== Phenylalanyl-tryptophan ==

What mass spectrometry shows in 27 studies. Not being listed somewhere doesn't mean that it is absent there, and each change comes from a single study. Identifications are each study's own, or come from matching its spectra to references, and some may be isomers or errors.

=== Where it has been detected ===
  blood plasma (Homo sapiens) | 5 studies
  blood serum (Homo sapiens) | 4 studies
  feces (Mus musculus) | 3 studies
  onion (Allium cepa) | 1 study
  cultured cells (Alternaria sp.) | 1 study
  cultured cells (Amycolatopsis japonicum) | 1 study
  cultured cells (Burkholderia sp.) | 1 study
  fruit flesh (Citrus reticulata) | 1 study
  cultured cells (Cladosporium cladosporioides) | 1 study
  hindgut (Kyphosus cinerascens) | 1 study
  pyloric caeca (Kyphosus cinerascens) | 1 study
  foregut and midgut (Kyphosus hawaiiensis) | 1 study
  hindgut (Kyphosus hawaiiensis) | 1 study
  hindgut (Kyphosus vaigiensis) | 1 study
  lettuce (Lactuca sativa) | 1 study
  jejunum (Mus musculus) | 1 study
  sake (Oryza sativa) | 1 study
  blood (Papio) | 1 study
  cultured cells (Penicillium glabrum) | 1 study
  fruit endocarp (Solanum lycopersicum) | 1 study
  fruit locular tissue (Solanum lycopersicum) | 1 study
  fruit mesocarp (Solanum lycopersicum) | 1 study
  seed (Solanum lycopersicum) | 1 study
  tomato (Solanum lycopersicum) | 1 study
  coastal seawater (microbial community) | 1 study
  feces (microbial community with Nasua nasua) | 1 study
  pickled vegetables (food fermentation metagenome) | 1 study
  prepared food (food metagenome) | 1 study

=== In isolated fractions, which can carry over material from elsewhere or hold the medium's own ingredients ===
  cultured cells, culture medium (Chlorogloeopsis fritschii) | 1 study
  cultured cells, culture medium (Fischerella muscicola) | 1 study
  cultured cells, culture medium (Synechococcus elongatus) | 1 study